== Amuc_0627 (Peptidase M60 domain-containing protein) in Akkermansia muciniphila ==

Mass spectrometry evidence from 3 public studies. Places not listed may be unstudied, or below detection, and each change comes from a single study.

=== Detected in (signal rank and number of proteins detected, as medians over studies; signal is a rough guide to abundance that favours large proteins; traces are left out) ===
* cultured cells; no. 380 of 1100 (2 studies, 350 to 400)
* feces (Mus musculus with Bacteroides caecimuris with Akkermansia muciniphila); no. 2400 of 3900 (1 study)

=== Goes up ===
* added Akkermansia muciniphila vs Bacteroides caecimuris alone, in control mice — feces of gnotobiotic mice colonized with Bacteroides caecimuris — quantified only in wild type, +Akkermansia (n=6)